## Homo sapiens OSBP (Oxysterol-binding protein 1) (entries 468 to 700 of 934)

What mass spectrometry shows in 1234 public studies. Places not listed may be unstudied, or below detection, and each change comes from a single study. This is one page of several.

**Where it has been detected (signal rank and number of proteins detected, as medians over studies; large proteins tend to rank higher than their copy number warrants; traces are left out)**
• thymus  no. 1300 of 3100 (1 study)
• A549-ACE2 cells (Homo sapiens with Severe acute respiratory syndrome coronavirus 2)  no. 1800 of 5700 (3 studies, 1000 to 1900)
• mature monocyte-derived dendritic cells  no. 1400 of 3800 (1 study)
• bone marrow mesenchymal stromal cells  no. 1600 of 4800 (2 studies, 1200 to 2100)
• monocyte-derived mature dendritic cells (Homo sapiens with Human alphaherpesvirus 2)  no. 1500 of 3900 (1 study)
• prostate cancer cells  no. 2000 of 7100 (3 studies, 850 to 2700)
• iPSC-derived endothelial cells  no. 1900 of 6700 (1 study)
• BE(2)-C cells  no. 2000 of 7400 (1 study)
• OCI-AML5 cells  no. 1800 of 5900 (1 study)
• mature monocyte-derived dendritic cells (Homo sapiens with human herpesvirus 1)  no. 1500 of 3800 (1 study)
• colorectal tumor  no. 1500 of 4000 (5 studies, 1200 to 2200)
• olfactory neuroepithelial cells  no. 1300 of 2900 (1 study)
• HBEC3-KT cells  no. 1600 of 4600 (1 study)
• 1321N1 cells  no. 2500 of 11000 (1 study)
• HCC1937 cells  no. 1500 of 4100 (1 study)
• hippocampus  no. 1500 of 4200 (3 studies, 1300 to 1600)
• bronchial epithelial cells  no. 1600 of 4600 (2 studies, 1300 to 2000)
• iPSC-derived cardiomyocytes  no. 1900 of 6100 (6 studies, 1400 to 3300)
• monocyte-derived mature dendritic cells  no. 1500 of 3900 (1 study)
• Merkel cell carcinoma xenograft tumor (Homo sapiens with Mus musculus)  no. 2500 of 11000 (1 study)
• iPSC-derived midbrain dopaminergic neurons  no. 2000 of 6800 (2 studies, 1800 to 2200)
• skeletal muscle  no. 1300 of 3000 (9 studies, middle half 1200 to 1400)
• QBI-293 cells  no. 2000 of 7000 (1 study)
• MCF-7 cells  no. 1700 of 4800 (28 studies, middle half 1300 to 2000)
• naive B cells  no. 1400 of 3300 (2 studies, 1100 to 1600)
• CFPAC-1 cells  no. 1200 of 2300 (1 study)
• SaOS-2 cells  no. 1800 of 5400 (2 studies, 1300 to 2300)
• trigeminal ganglion  no. 1200 of 2300 (1 study)
• stem cell-derived cardiomyocyte aggregates  no. 1500 of 4000 (1 study)
• VL-17A cells  no. 1900 of 6100 (1 study)
• HEL92.1.7 cells  no. 1900 of 5800 (1 study)
• T cells  no. 1500 of 3700 (7 studies, 1100 to 1900)
• Ewing sarcoma xenograft tumors (Homo sapiens with Mus musculus)  no. 1800 of 5600 (1 study)
• CHLA-266 cells  no. 1300 of 2700 (1 study)
• U-87 MG cells  no. 2200 of 7900 (2 studies, 1800 to 2600)
• UPMM3 cells  no. 1400 of 3200 (1 study)
• Burkitt lymphoma tumor  no. 1700 of 4900 (1 study)
• endothelial colony forming cells  no. 2200 of 8300 (1 study)
• A549-ACE2 cells (Homo sapiens with Severe acute respiratory syndrome-related coronavirus)  no. 1900 of 5700 (1 study)
• A431 cells  no. 1900 of 6200 (4 studies, 1600 to 2500)
• NIH:OVCAR-3 cells  no. 1700 of 4900 (1 study)
• HFE145 cells  no. 1200 of 2400 (1 study)
• AML blasts  no. 1900 of 5800 (2 studies, 1400 to 2400)
• kidney organoids  no. 1600 of 4200 (1 study)
• olfactory mucosa  no. 1400 of 3300 (1 study)
• colon cancer cells  no. 1900 of 6100 (1 study)
• LGG275 astrocytoma cells  no. 1800 of 5300 (1 study)
• low-density neutrophils  no. 1400 of 3200 (1 study)
• HFF-1 cells (Homo sapiens with Human betaherpesvirus 5)  no. 1800 of 5100 (1 study)
• honeycomb cyst airway  no. 1500 of 3500 (1 study)
• jejunal enteroids  no. 2000 of 6700 (1 study)
• skin fibroblasts  no. 1600 of 4100 (9 studies, middle half 1400 to 1800)
• microglia  no. 2100 of 7200 (1 study)
• leukemic stem/progenitor cells  no. 2200 of 7800 (1 study)
• thoracic aorta  no. 2100 of 6800 (1 study)
• internal thoracic artery endothelial cells  no. 1400 of 3000 (1 study)
• coronary artery smooth muscle cells  no. 1500 of 3600 (2 studies, 1200 to 1800)
• mobilized peripheral blood CD34+ cells  no. 2300 of 8300 (1 study)
• MDA-MB-415 cells  no. 1600 of 4000 (1 study)
• A431/CCKBR cells  no. 1500 of 3500 (1 study)
• peripheral blood leukemia cells  no. 1900 of 5600 (3 studies, 1800 to 2200)
• MCF10A cells  no. 1900 of 5600 (9 studies, middle half 1600 to 2300)
• THP-1 cells (Homo sapiens with Mycobacterium marinum)  no. 1400 of 3100 (1 study)
• macrophages  no. 1600 of 3900 (1 study)
• placenta  no. 1000 of 1600 (1 study)
• HFF-1 cells  no. 1700 of 4700 (4 studies, 1500 to 1900)
• intermediate monocytes  no. 1600 of 4100 (1 study)
• kidney tubules  no. 1800 of 5000 (1 study)
• EBC-1 cells  no. 1800 of 5000 (2 studies, 1600 to 2000)
• neuroepithelial stem cells  no. 1400 of 3200 (1 study)
• left ventricle  no. 1800 of 5000 (5 studies, 1700 to 2300)
• astrocytes (Homo sapiens with Severe acute respiratory syndrome coronavirus 2)  no. 1900 of 5600 (1 study)
• pelvis  no. 1900 of 5400 (1 study)
• differentiated neurons  no. 1400 of 3200 (1 study)
• meningioma  no. 1200 of 2100 (1 study)
• jejunal mucosa  no. 2100 of 6400 (1 study)
• anterior lens capsule  no. 1900 of 5500 (1 study)
• Hs 766T cells  no. 1300 of 2700 (1 study)
• H1792 cells  no. 1400 of 2900 (1 study)
• neural progenitor cells  no. 2200 of 7300 (3 studies, 1700 to 2400)
• mammary epithelial and breast cancer cell lines  no. 1700 of 4300 (1 study)
• Expi293F cells  no. 1500 of 3400 (1 study)
• granulosa cells  no. 1600 of 4000 (4 studies, 1400 to 1800)
• skeletal muscle myotubes  no. 1500 of 3400 (2 studies, 1400 to 1600)
• pancreatic cancer cell lines  no. 1500 of 3500 (1 study)
• coronary artery endothelial cells  no. 1500 of 3100 (3 studies, 1300 to 2100)
• trophoblast stem cells  no. 1900 of 5200 (2 studies, 1600 to 2200)
• craniopharyngioma  no. 1600 of 3600 (1 study)
• pancreatic stroma  no. 1900 of 5300 (1 study)
• prostate tumor xenograft  no. 1000 of 1500 (1 study)
• lung  no. 1700 of 4000 (8 studies, middle half 1100 to 1900)
• Patu-T cells  no. 1400 of 2800 (1 study)
• bone marrow stromal stem cells  no. 1600 of 3700 (1 study)
• SK-N-BE(2) cells (Homo sapiens with Human alphaherpesvirus 3)  no. 2000 of 5600 (1 study)
• hepatic stellate cells  no. 2200 of 6400 (1 study)
• H9 embryonic stem cells  no. 1800 of 4600 (1 study)
• HGEK-16 gingival keratinocytes (Homo sapiens with Aggregatibacter aphrophilus)  no. 1600 of 3300 (1 study)
• tonsil  no. 1900 of 5000 (1 study)
• adipocytes  no. 1600 of 3700 (2 studies, 1400 to 1900)
• skin tumor  no. 2200 of 6500 (1 study)
• head and neck squamous cell carcinoma tumor  no. 2600 of 9200 (1 study)
• CD3+ T cells  no. 1500 of 3100 (1 study)
• WPMY-1 cells  no. 1500 of 3100 (1 study)
• bile  no. 1200 of 2000 (2 studies, 1100 to 1400)
• intestinal organoid monolayers (Homo sapiens with microbial community)  no. 2200 of 6300 (1 study)
• Huh7 cells (Homo sapiens with Zika virus)  no. 1200 of 1800 (1 study)
• subcutaneous adipose tissue  no. 1900 of 4800 (2 studies, 1800 to 1900)
• SK-MEL-239 cells  no. 1900 of 4700 (1 study)
• stratum corneum  no. 1600 of 3500 (1 study)
• WI-38 cells  no. 1400 of 2500 (1 study)
• SK-HEP-1 cells  no. 1700 of 3600 (1 study)
• brain  no. 1900 of 4900 (4 studies, 1400 to 3200)
• SeAx cells  no. 1600 of 3500 (1 study)
• blood neutrophils  no. 1700 of 4000 (5 studies, 1700 to 2300)
• HepAD38 cells  no. 1800 of 4400 (1 study)
• skull  no. 1800 of 4200 (2 studies, 1300 to 2300)
• temporal cortex  no. 1900 of 4800 (2 studies, 1700 to 2100)
• umbilical vein endothelial cells  no. 1800 of 4100 (6 studies, 1000 to 2700)
• brown adipocytes  no. 1500 of 3100 (1 study)
• HT-1080 cells  no. 2000 of 5000 (5 studies, 1600 to 2600)
• hepatocyte spheroids  no. 1600 of 3200 (3 studies, 1400 to 1800)
• fibroblasts (Homo sapiens with Human betaherpesvirus 5)  no. 2300 of 6900 (1 study)
• SK-N-BE(2) cells  no. 2300 of 6600 (2 studies, 2100 to 2400)
• NCI-H292 cells  no. 1300 of 2000 (1 study)
• MDA-MB-231-LM2 cells  no. 2100 of 5600 (1 study)
• HD-MB03 cells  no. 1800 of 4300 (2 studies, 1500 to 2200)
• hTERT-BJ-5ta fibroblasts  no. 1300 of 2300 (1 study)
• HGEK-16 gingival keratinocytes (Homo sapiens with Aggregatibacter actinomycetemcomitans)  no. 1600 of 3300 (1 study)
• chronic lymphocytic leukemia cells  no. 1700 of 3800 (3 studies, 1600 to 2100)
• brain organoids (Homo sapiens with Oropouche virus)  no. 2000 of 5200 (1 study)
• HCA2 fibroblasts  no. 1200 of 2000 (1 study)
• HMy2.C1R cells  no. 2500 of 7700 (1 study)
• AMO-1 cells  no. 2100 of 5300 (1 study)
• melanoma  no. 2400 of 7300 (3 studies, 2000 to 2900)
• intrahepatic cholangiocarcinoma cell lines  no. 1500 of 2700 (1 study)
• right atrial appendage  no. 1800 of 3900 (1 study)
• iPSC-derived macrophages  no. 1900 of 4500 (4 studies, 1200 to 2400)
• frontal cortex  no. 1800 of 3900 (4 studies, 1200 to 2300)
• pluripotent stem cells  no. 2100 of 5600 (1 study)
• bile duct  no. 1900 of 4600 (1 study)
• astrocytes (Homo sapiens with Human immunodeficiency virus 1 with Severe acute respiratory syndrome coronavirus 2)  no. 2100 of 5600 (1 study)
• paraganglioma  no. 1700 of 3500 (1 study)
• iPSC-derived podocytes  no. 1700 of 3400 (1 study)
• OVCAR-3 cells  no. 2700 of 8700 (2 studies, 1800 to 3600)
• monocytes  no. 1600 of 3100 (2 studies, 1300 to 1900)
• left ventricle myocardium  no. 1500 of 2700 (1 study)
• RPE1 cells  no. 2000 of 4600 (3 studies, 1200 to 2300)
• cardiac fibroblasts  no. 1600 of 3200 (2 studies, 1400 to 1800)
• monocyte-derived macrophages  no. 2200 of 5700 (6 studies, 1700 to 2900)
• iPS cells  no. 1900 of 4300 (3 studies, 1900 to 2100)
• SUIT-2 cells  no. 1400 of 2500 (1 study)
• conventional CD4+ T cells  no. 1600 of 3000 (1 study)
• stem cell-derived islets  no. 2000 of 4700 (1 study)
• HGEK-16 gingival keratinocytes (Homo sapiens with Aggregatibacter aphrophilus with Aggregatibacter actinomycetemcomitans)  no. 1700 of 3300 (1 study)
• soleus muscle  no. 2000 of 4700 (2 studies, 1500 to 2500)
• HFF-1 cells (Homo sapiens with Monkeypox virus)  no. 1600 of 3000 (1 study)
• adipose-derived stem cells  no. 1600 of 3100 (1 study)
• HMEC-1 cells  no. 1700 of 3300 (1 study)
• middle temporal gyrus  no. 1700 of 3200 (1 study)
• temporal artery  no. 1900 of 4200 (1 study)
• HGEK-16 gingival keratinocytes  no. 1600 of 3100 (1 study)
• OCI cells  no. 1600 of 2900 (1 study)
• peripheral blood AML blasts  no. 2200 of 5500 (1 study)
• patient-derived glioblastoma cells  no. 1900 of 4100 (1 study)
• LUHMES cells  no. 2000 of 4700 (2 studies, 1800 to 2300)
• monocyte-derived dendritic cells  no. 1400 of 2100 (1 study)
• SupT1 cells  no. 1400 of 2300 (1 study)
• iPSC-derived cardiomyocyte differentiation culture  no. 2000 of 4400 (1 study)
• sensorimotor cortex  no. 1700 of 3200 (1 study)
• myocardium  no. 2300 of 6000 (1 study)
• bronchoalveolar lavage fluid  no. 2000 of 4600 (1 study)
• induced regulatory T cells  no. 1800 of 3500 (1 study)
• regulatory T cells  no. 1700 of 3100 (1 study)
• CD34+ bone marrow cells  no. 1900 of 4100 (1 study)
• diffuse intrinsic pontine glioma cells  no. 1500 of 2600 (1 study)
• vertebra  no. 2300 of 5700 (1 study)
• muscle-tendon tissue  no. 1700 of 3000 (1 study)
• imBMEP-A cells  no. 1800 of 3500 (1 study)
• neuroblastoma cells  no. 1600 of 2700 (2 studies, 960 to 2200)
• BEAS-2B cells  no. 2200 of 5100 (2 studies, 1600 to 2800)
• RD cells  no. 2700 of 7700 (2 studies, 2100 to 3300)
• D283 Med cells  no. 3000 of 9600 (1 study)
• skin  no. 1800 of 3600 (8 studies, middle half 1500 to 1900)
• neutrophils  no. 1700 of 3000 (5 studies, 1100 to 2700)
• olfactory bulb  no. 1700 of 3000 (2 studies, 1600 to 1700)
• alveolar type 2 epithelial cells  no. 1600 of 2600 (1 study)
• hematopoietic stem cells  no. 1800 of 3500 (1 study)
• occipital artery  no. 2000 of 4200 (1 study)
• HepaRG cells  no. 1400 of 2200 (2 studies, 1300 to 1600)
• ES-2 cells  no. 2200 of 4800 (1 study)
• activated CD4+ T cells  no. 1800 of 3400 (1 study)
• triple-negative breast cancer cells  no. 1500 of 2300 (1 study)
• JHOC-5 cells  no. 2600 of 6900 (2 studies, 1900 to 3300)
• acute myeloid leukemia cells  no. 2000 of 4300 (1 study)
• bone marrow mesenchymal progenitor cells  no. 1800 of 3500 (1 study)
• OV81.2 cells  no. 2700 of 7200 (1 study)
• astrocytes  no. 2200 of 4800 (2 studies, 1900 to 2400)
• umbilical cord blood  no. 1500 of 2200 (1 study)
• ChiPS4 cells  no. 2000 of 3900 (1 study)
• MAST109 cells  no. 2900 of 8700 (1 study)
• H1688 cells  no. 1500 of 2200 (1 study)
• fibroblastic foci  no. 1600 of 2700 (1 study)
• adrenal medulla  no. 1600 of 2400 (1 study)
• H1944 cells  no. 1600 of 2700 (1 study)
• substantia nigra  no. 2300 of 5000 (2 studies, 2100 to 2500)
• RMG-1 cells  no. 1600 of 2500 (1 study)
• HEL cells  no. 2400 of 5500 (1 study)
• SK-MEL-2 cells  no. 2600 of 6600 (1 study)
• Flp-In 293 cells  no. 2800 of 7700 (1 study)
• visceral adipose tissue  no. 1600 of 2500 (1 study)
• meninges  no. 1700 of 2800 (2 studies, 1600 to 1800)
• NCI-H838 cells  no. 1800 of 3100 (1 study)
• cardiac organoids  no. 2300 of 5200 (2 studies, 1900 to 2700)
• ventricular zone  no. 1600 of 2600 (1 study)
• IMR-90 cells  no. 2800 of 7500 (1 study)
• HK-2 cells  no. 2200 of 4600 (2 studies, 1500 to 2900)
• cortical plate  no. 1700 of 2600 (1 study)
• urinary bladder  no. 2200 of 4600 (1 study)
• iris  no. 1700 of 2800 (1 study)
• A375R cells  no. 2500 of 5600 (1 study)
• CD8+ CAR-T cells  no. 2700 of 6400 (1 study)
• placental villi (Homo sapiens with Zika virus)  no. 1900 of 3200 (1 study)
• CD8+ T cells  no. 1700 of 2600 (3 studies, 1100 to 1800)
• placental villi  no. 1900 of 3200 (1 study)
• right ventricle myocardium  no. 1700 of 2600 (1 study)
• A549 cells (Homo sapiens with Human adenovirus C serotype 5)  no. 2500 of 5600 (1 study)
• frontal lobe  no. 1800 of 3000 (1 study)
• trophectoderm stem cells  no. 1900 of 3000 (1 study)
• endometrium  no. 2100 of 4000 (1 study)
• KCNR cells  no. 3200 of 8700 (1 study)
• UMRC-2 cells  no. 1700 of 2400 (1 study)
• 143B cells  no. 2300 of 4500 (1 study)
• KGN cells  no. 2200 of 4100 (3 studies, 1000 to 2300)